Title: Danio rerio Rab3 GTPase-activating protein catalytic subunit (rab3gap1) [Q6NUV0]

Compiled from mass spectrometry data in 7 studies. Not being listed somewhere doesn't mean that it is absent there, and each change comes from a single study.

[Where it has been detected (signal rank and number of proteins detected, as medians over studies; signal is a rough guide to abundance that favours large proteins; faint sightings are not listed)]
- sperm | rank 1900 of 4700 (1 study)
- PAC2 cells | rank 2400 of 6400 (1 study)
- atrium | rank 2700 of 5300 (1 study)
- liver | rank 2800 of 5200 (1 study)
- ventricle | rank 2800 of 5000 (1 study)
- embryo | rank 3400 of 5700 (2 studies, 2400 to 4400)
- larval trunk | rank 4500 of 6800 (1 study)